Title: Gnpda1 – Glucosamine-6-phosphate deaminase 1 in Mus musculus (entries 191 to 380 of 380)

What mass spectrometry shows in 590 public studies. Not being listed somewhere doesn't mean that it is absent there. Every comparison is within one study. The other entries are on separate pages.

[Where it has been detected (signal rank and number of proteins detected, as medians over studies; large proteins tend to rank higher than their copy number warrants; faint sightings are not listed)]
  Neuro-2a cells  rank 2800 of 7200 (2 studies, 2700 to 2800)
  hepatocytes  rank 2700 of 7100 (2 studies, 2100 to 3400)
  calvaria  rank 2200 of 4600 (1 study)
  AML12 cells  rank 2100 of 4100 (3 studies, 1100 to 2300)
  Paneth cells  rank 2300 of 4600 (1 study)
  skin  rank 1700 of 2700 (3 studies, 1400 to 2400)
  left ventricle  rank 2300 of 4900 (4 studies, 1800 to 3000)
  Paneth cells (Mus musculus with Salmonella enterica)  rank 2300 of 4600 (1 study)
  soleus muscle  rank 2400 of 4800 (5 studies, 1300 to 2700)
  mixed forebrain culture  rank 2000 of 3300 (1 study)
  brown adipose tissue  rank 2300 of 4700 (7 studies, 1600 to 3700)
  mammary xenograft tumor (Homo sapiens with Mus musculus)  rank 3100 of 8100 (1 study)
  bEnd.3 cells  rank 2500 of 5300 (2 studies, 2000 to 3000)
  forearm bone  rank 2800 of 6400 (1 study)
  small intestine epithelium  rank 2300 of 4200 (2 studies, 2000 to 2600)
  muscle stem cells  rank 2700 of 5900 (2 studies, 2600 to 2800)
  pancreatic epithelial cells  rank 2600 of 5400 (1 study)
  colon  rank 2400 of 4800 (7 studies, 1300 to 3300)
  prefrontal cortex  rank 2600 of 5600 (4 studies, 2200 to 3900)
  CLU177 cells  rank 2300 of 4100 (1 study)
  blood basophils  rank 2200 of 3700 (1 study)
  pelvis  rank 2800 of 6100 (1 study)
  distal colon  rank 2800 of 6000 (1 study)
  neural stem cells  rank 2300 of 4000 (3 studies, 1500 to 3300)
  lymph node fibroblastic reticular cells  rank 1900 of 2800 (1 study)
  cardiac outflow tract  rank 2900 of 6200 (1 study)
  neocortex  rank 2700 of 5100 (1 study)
  cecum  rank 2400 of 4200 (1 study)
  liver-recruited macrophages  rank 2500 of 4600 (1 study)
  spinal cord stem cell cultures  rank 2600 of 4900 (1 study)
  preCFU-E bone marrow progenitors  rank 2500 of 4400 (1 study)
  head  rank 2900 of 5800 (1 study)
  naive CD8+ T cells  rank 2600 of 4700 (2 studies, 2300 to 3000)
  preMegE bone marrow progenitors  rank 2500 of 4200 (1 study)
  femur  rank 3100 of 6200 (1 study)
  proximal colon  rank 3100 of 5900 (1 study)
  LM3 cells  rank 3000 of 5800 (1 study)
  lung fibroblasts  rank 3400 of 7100 (1 study)
  circle of Willis  rank 2500 of 4000 (1 study)
  Hoxb8 progenitor cells  rank 2800 of 4800 (1 study)
  mini-oocytes  rank 3200 of 6000 (1 study)
  forebrain excitatory neurons  rank 2800 of 4700 (1 study)
  cortical GFP-negative cells  rank 2600 of 3900 (2 studies, 2200 to 2900)
  primary myoblasts  rank 3200 of 6000 (1 study)
  sublingual gland  rank 2500 of 3900 (1 study)
  aorta  rank 2700 of 4200 (2 studies, 2000 to 3300)
  submandibular gland  rank 2600 of 3900 (1 study)
  GT1-7 cells  rank 2600 of 3700 (1 study)
  pancreatic cancer organoids  rank 3000 of 5100 (1 study)
  E0771 cells  rank 3400 of 6000 (1 study)
  primary neurons  rank 4200 of 9200 (1 study)
  hematopoietic progenitor cells  rank 3600 of 6600 (1 study)
  colon (Mus musculus with Citrobacter rodentium)  rank 3100 of 4700 (1 study)
  bone marrow inflammatory monocytes  rank 3700 of 6700 (1 study)
  colon epithelial cells  rank 4000 of 7300 (2 studies, 3900 to 4100)
  intestinal epithelial cells  rank 4100 of 7300 (1 study)
  NSC-34 cells  rank 3800 of 6300 (1 study)
  Ba/F3 cells  rank 3400 of 4900 (1 study)
  mIMCD3 cells  rank 3700 of 5400 (1 study)
  embryo head  rank 4300 of 7400 (1 study)
  hepatoma cells  rank 4900 of 8600 (1 study)
  pancreatic cancer cells  rank 4900 of 7100 (1 study)

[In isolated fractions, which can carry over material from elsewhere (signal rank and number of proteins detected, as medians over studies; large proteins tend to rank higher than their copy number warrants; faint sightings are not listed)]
  bone marrow-derived macrophages, culture medium  rank 180 of 1200 (1 study)
  MIN6 cells, culture medium  rank 190 of 1100 (1 study)
  bone marrow, cytoplasm  rank 800 of 7300 (1 study)
  cancer-associated fibroblasts, culture medium  rank 610 of 3400 (1 study)
  fibroblasts, culture medium  rank 460 of 1900 (2 studies, 440 to 490)
  gonadal white adipocytes, culture medium  rank 950 of 6900 (1 study)
  bone marrow neutrophils, neutrophil extracellular traps (Mus musculus with SFTS virus)  rank 820 of 4200 (1 study)
  cortical cultures, culture medium (Mus musculus with Human alphaherpesvirus 1)  rank 640 of 2600 (1 study)
  bone marrow neutrophils, neutrophil extracellular traps  rank 910 of 4600 (1 study)
  embryonic stem cells, nucleus  rank 880 of 4200 (1 study)
  9091 pancreatic cancer cells, culture medium  rank 720 of 2700 (1 study)
  liver, cytoplasm  rank 1200 of 6600 (1 study)
  cortical cultures, culture medium  rank 720 of 2500 (1 study)
  C2C12 cells, cytoplasm  rank 1200 of 6900 (1 study)
  stem cells, chromatin  rank 1100 of 4300 (1 study)
  brain, extracellular vesicles  rank 1100 of 3700 (1 study)
  hippocampus, cytosol  rank 1600 of 7800 (1 study)
  cerebral cortex, cytosol  rank 1700 of 8200 (1 study)
  MH-S cells, extracellular vesicles  rank 1300 of 4300 (1 study)
  striatum, synaptosomes  rank 1900 of 7800 (1 study)
  cerebral cortex, synaptoneurosomes  rank 2500 of 8600 (1 study)

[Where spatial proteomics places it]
  cytosol  E14TG2a cells
  cytoplasm  liver

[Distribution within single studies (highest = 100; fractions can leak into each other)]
  kidney 100, brain 37, liver 22
  kidney 100, spleen 58, lung 45, thymus 32
  8-cell embryo 100, MII oocytes 76, 4-cell embryo 75, morula 71, down to blastocyst 41
  kidney 100, liver 47, brain 42
  kidney 100, spleen 37, brain 35, skeletal muscle 34, down to lung 14
  dorsal spinal cord 100, dorsal root ganglion 59, sciatic nerve 50, paw skin 42
  fractions of neural stem cells: cytosol 100, whole 57, nucleus 22
  striatum 100, septum 93, hippocampus 77, tectum 74, down to cerebellum 49
  fractions of 4T1 cells: 2800 g pellet 100, large extracellular vesicles 73, motile vesicles 53, blebbisomes 48, down to small extracellular vesicles 41

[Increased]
  trametinib plus nintedanib (3 days) vs untreated [secreted proteins in concentrated culture supernatant of mouse 9091 pancreatic cancer cells]: 2.2x (n=3)
  trametinib plus nintedanib (7 days) vs untreated [secreted proteins in concentrated culture supernatant of mouse 9091 pancreatic cancer cells]: 1.7x (n=3)
  rapamycin vs no rapamycin, both with anti-IgM + anti-CD40 + IL-4 [primary B cells from mouse lymph nodes, activated in culture]: 1.6x (n=3)
  quizartinib (24 h) vs untreated [mouse Ba/F3 cells expressing FLT3-ITD with the insertion in the juxtamembrane domain]: 2.6x (n=4)
  quizartinib (24 h) vs untreated [mouse Ba/F3 cells expressing FLT3-ITD with the insertion in the tyrosine kinase domain]: 2.2x (n=4)
  blastocyst vs full-grown oocyte [blastocysts from C57BL/6J female x PWK/PhJ male mice, cultured in vitro from 8-cell embryos vs full-grown oocytes of C57BL/6J female mice]: quantified only in Blastocyst (n=2)
  mTOR inhibitor (5 days) vs normal E4.5 [single pre-implantation mouse embryos]: 2.1x (n=4)
  5 days after Trypanosoma brucei brucei infection vs before infection, in control Black mice [blood plasma of C57BL/6 (Black) mice]: 3.9x (n=4)
  5 days after Trypanosoma brucei brucei infection vs before infection, in haptoglobin-knockout mice [blood plasma of haptoglobin-knockout mice]: 2.9x (n=4)
  Compound 27 Elovl1 inhibitor (5 days) vs vehicle [cytoplasmic fraction of bone marrow cells from INR leukemic mice co-cultured with bone marrow endothelial cells]: 1.8x (n=3)
  4 weeks vs 1 week of age [brain of C57BL/6J mice]: 1.6x (n=9)
  treated vs untreated [distal colon of mice]: 1.6x (n=8)
  Clpp knockout vs control, both with non-targeting siRNA [immortalized mouse embryonic fibroblasts]: 1.6x (n=3)
  Clpp knockout plus Lonp1 knockdown vs control [immortalized mouse embryonic fibroblasts]: 2.1x (n=3)
  CHIR99021 only (PD0325901 withdrawn) for 3 days vs 2iL [mouse E14Tg2a embryonic stem cells]: 1.5x (n=3)
  Ctu1 knockout vs control, both with 50 nM rapamycin [mouse EPP2 pancreatic cancer cells with doxycycline-induced Cas9]: 1.7x (n=5)
  50 nM rapamycin (40 h) vs DMSO in Ctu1 knockout cells [mouse EPP2 pancreatic cancer cells with doxycycline-induced Cas9]: 2.3x (n=5)
  72 h vs 0 h [mouse embryonic stem cell-derived gastruloids]: 1.6x (n=3)
  medium from Atg7 knockout adipocytes vs medium from wild type adipocytes, both on high-fat diet [medium conditioned for 24 h by gonadal white adipose tissue adipocytes from high-fat-diet-fed mice]: 1.8x (n=4)
  heterozygous Chchd10 mutant knock-in vs wild type [heart tissue of mice]: 1.6x (n=4)
  cardiac-specific Cox10 knockout vs wild type [heart of young mice]: 1.5x (n=5)
  6-AN/Cys@ZIF-8 (24 h) vs untreated [mouse Hepa1-6 hepatoma cells]: 1.6x (n=4)
  day 4 neutrophils vs day 0 progenitors, control cells [neutrophils differentiated from mouse Hoxb8 cells for 4 days vs mouse Hoxb8 cell-derived progenitors, before differentiation]: 3.3x (n=3)
  differentiated enterocyte-like state (Wnt inhibition with IWP-2) vs crypt-like state (Wnt stimulation with CHIR99021) [mini-gut organoids grown from mouse Lgr5+ intestinal stem cells in Matrigel]: 4.1x (n=3)
  differentiated (Wnt inhibition, IWP-2) vs crypt-like (Wnt stimulation, CHIR99021) [mini-gut organoids grown in Matrigel from mouse Lgr5+ intestinal stem cells]: 3.9x (n=3)
  hepatocyte Tsc1 knockout vs wild type [livers of adult female mice after 24 h fasting]: 1.5x (n=4)
  liver-specific Lonp1 knockout vs wild type [liver of mice]: 1.6x (n=3)
  fast food-mimicking diet vs low-fat diet, both at 22 °C for 16 weeks [liver of adult male mice]: 1.7x (n=6)
  high-fat diet vs low-fat diet [liver of mice]: 1.7x (n=5)
  bleomycin (21 days) vs PBS, in wild type [lung of adult C57BL/6J mice]: 1.3x (n=3)
  IgE and IL-4 vs untreated [cultured primary mouse mast cells]: 1.7x (n=4)
  IgE, IL-4 and IL-33 vs untreated [cultured primary mouse mast cells]: 2.1x (n=4)
  day 21 vs day 7 of osteogenic differentiation [matrix vesicles isolated from extracellular matrix of MC3T3-E1 mouse osteoblast cultures]: 1.9x (n=3)
  8F mini-oocytes (day 21) vs in vivo fully grown oocytes [oocyte-like cells (mini-oocytes) induced in culture from mouse embryonic stem cells vs fully grown oocytes collected from ovaries of mice]: 2x (n=3)
  Mettl9 knockout vs wild type [neural stem cells differentiated in culture from mouse E14 embryonic stem cells]: 2.1x (n=3)
  postnatal day 10 vs day 5 [oocytes isolated from mouse ovaries]: 1.9x (n=6)
  postnatal day 15 vs day 10 [oocytes isolated from mouse ovaries]: 1.9x (n=6)
  beta-cell Vps41 knockout vs floxed control [pancreatic islets of female mice]: 3.2x (n=3)
  beta-cell Atg7 knockout vs littermate control [islets of Langerhans from young adult mice]: 1.3x (n=3)
  treated vs untreated [proximal colon of mice]: 1.7x (n=8)
  imiquimod with vehicle gel vs vehicle gel only [back skin of adult mice]: 1.5x (n=6)

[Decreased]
  LPS + IL-4 stimulation vs naive [primary B cells from mouse lymph nodes, activated in culture]: 2.1x (n=3)
  activated vs naive [primary B cells from mouse lymph nodes]: 2.4x (n=3)
  LPS and IL-4 (24 h) vs naive [CD19+ B cells sorted from lymph nodes of adult C57BL/6 mice]: 1.7x (n=3)
  anti-CD40 + IL-4 (40 h) vs naive [B cells purified from lymph nodes of adult C57BL/6 mice]: 1.6x (n=3)
  anti-IgM + anti-CD40 (40 h) vs naive [B cells purified from lymph nodes of adult C57BL/6 mice]: 1.6x (n=3)
  anti-IgM + anti-CD40 + IL-4 (40 h) vs naive [B cells purified from lymph nodes of adult C57BL/6 mice]: 1.5x (n=3)
  wild-type C. rodentium-attached cells (6 dpi) vs uninfected [EpCAM+ colonic epithelial cells sorted from distal colon of C57BL/6 mice]: 1.4x (n=3)
  CRM12 C. rodentium-attached cells (6 dpi) vs uninfected [EpCAM+ colonic epithelial cells sorted from distal colon of C57BL/6 mice]: 1.8x (n=3)
  CYLD-deficient vs wild-type, day 3 of reprogramming [mouse embryonic fibroblasts and early iPSC colonies during reprogramming with Yamanaka factors]: 1.6x (n=3)
  CYLD-deficient vs wild-type, day 4 of reprogramming [mouse embryonic fibroblasts and early iPSC colonies during reprogramming with Yamanaka factors]: 2.6x (n=3)
  48 h of epiblast-like cell induction vs untreated [mouse embryonic stem cells (E14TG2a) differentiated towards epiblast-like cells]: 1.6x (n=4)
  72 h of epiblast-like cell induction vs untreated [mouse embryonic stem cells (E14TG2a) differentiated towards epiblast-like cells]: 1.7x (n=4)
  serum/LIF steady state vs 2iL ground state [mouse E14Tg2a embryonic stem cells]: 1.8x (n=3)
  epiblast-like stem cells (72 h) vs 2iL ground state [mouse E14Tg2a embryonic stem cells]: 1.5x (n=3)
  2iL to serum/LIF for 7 days vs 2iL [mouse E14Tg2a embryonic stem cells]: 1.7x (n=3)
  epiblast-like cells (48 h differentiation) vs naive embryonic stem cells, both wild type [epiblast-like cells differentiated for 48 h from mouse J1 embryonic stem cells vs naive mouse J1 embryonic stem cells cultured in 2i/LIF]: 1.9x (n=3)
  96 h vs 0 h [mouse embryonic stem cell-derived gastruloids]: 1.9x (n=3)
  120 h vs 0 h [mouse embryonic stem cell-derived gastruloids]: 2x (n=3)
  Nrf2 knockout vs wild type [hippocampus of mice]: 1.7x (n=6)
  Kras G12D induction (doxycycline 24 h) vs uninduced [organic phase (non-RNA-bound) protein fraction (OOPS) of mouse iKras pancreatic ductal adenocarcinoma cells]: 1.7x (n=8)
  LPS (24 h) vs untreated, in wild type cells [immortalized adult-derived mouse microglial (IMG) cells]: 1.6x (n=3)
  LPS (24 h) vs untreated, in Kdm5b knockout cells [immortalized adult-derived mouse microglial (IMG) cells]: 1.8x (n=3)
  transfected Kdo2-lipid A (1 ng/mL, 24 h) vs untreated [immortalized bone-marrow-derived macrophages from mice]: 1.5x (n=3)
  Pam3CSK4 priming then transfected Kdo2-lipid A vs untreated [immortalized bone-marrow-derived macrophages from mice]: 1.6x (n=3)
  LPS (6 h) vs untreated [immortalized mouse macrophages (wild type)]: 3x (n=3)
  LPS (24 h) vs untreated [immortalized mouse macrophages (wild type)]: 3.3x (n=3)
  LPS (6 h) vs untreated, in MARCKS knockout cells [immortalized mouse macrophages with CRISPR MARCKS knockout]: 3.1x (n=3)
  LPS (24 h) vs untreated, in MARCKS knockout cells [immortalized mouse macrophages with CRISPR MARCKS knockout]: 3.5x (n=3)
  high-fat diet-induced obesity vs chow-fed control [inguinal white adipose tissue of adult male C57BL/6J mice]: 2.3x (n=5)
  wild-type Citrobacter rodentium infection vs uninfected [intestinal epithelial cells isolated from the colon of mice]: 1.9x (n=2)
  unilateral ureteral obstruction vs sham operation [kidney of adult mice]: 2.7x (n=5)
  HPRT1 DsiRNA lipid nanoparticles vs no lipid nanoparticles, wild type [liver of mice]: 1.5x (n=3)
  HPRT1 DsiRNA lipid nanoparticles vs no lipid nanoparticles, LDLR knockout [liver of mice]: 1.5x (n=3)
  zygotene vs leptotene spermatocytes [sorted male germ cells from mouse testis]: 2x (n=3)

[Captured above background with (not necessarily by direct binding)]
  LysoTag lysosome IP vs mock IP, VPS35 D620N [anti-HA pull-downs from immortalized mouse embryonic fibroblasts]: quantified only in D620N lysosome IP (n=6)

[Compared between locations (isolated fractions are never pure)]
  MoVes vs large EVs [extracellular vesicles from mouse 4T1 breast cancer cells]: 1.6x lower (n=3)
  CD11b-high vs CD11b-low precursors, both from control mice [Mus musculus bone marrow monocytes]: 1.8x higher (n=4)
  isolated brain endothelial cells vs full brain tissue [Mus musculus]: 2x lower (n=4)
  cTECs vs mTECs [Mus musculus]: 1.6x higher (n=3)
  dorsal spinal cord vs dorsal root ganglia [Mus musculus]: 1.6x higher (n=6)
  BFP-positive vs reporter-negative cells [FACS-sorted cells from mouse embryonic stem cell-derived gastruloids]: 3.2x higher (n=3)
  RFP-positive vs reporter-negative cells [FACS-sorted cells from mouse embryonic stem cell-derived gastruloids]: 1.7x higher (n=3)
  kidney vs brain [Mus musculus]: 2.6x higher (n=2)
  kidney vs brain [Mus musculus]: 2.3x higher (n=2)
  kidney vs liver, ZT4 [Mus musculus nuclear extract]: 5.3x higher (n=3)
  kidney vs liver, ZT7 [Mus musculus nuclear extract]: 5.3x higher (n=3)
  kidney vs liver, ZT10 [Mus musculus nuclear extract]: 5.4x higher (n=3)
  Lgr5-high cells vs Lgr5-low cells [Mus musculus]: 2.1x lower (n=12)
  liver vs brain [Mus musculus]: 1.7x lower (n=2)
  lung vs kidney [Mus musculus]: 2.6x lower (n=3)
  nucleus vs whole cell input [mouse neural stem cells]: 2.6x lower (n=4)
  nucleus vs cytosol [mouse neural stem cells]: 4.5x lower (n=4)
  podocytes vs endothelial cells [Mus musculus]: 3.2x higher (n=5)
  tendon vs central muscle [soleus muscle of mice, dissected into parts]: 2.3x higher (n=4)
  thymus vs spleen [Mus musculus]: 2x lower (n=3)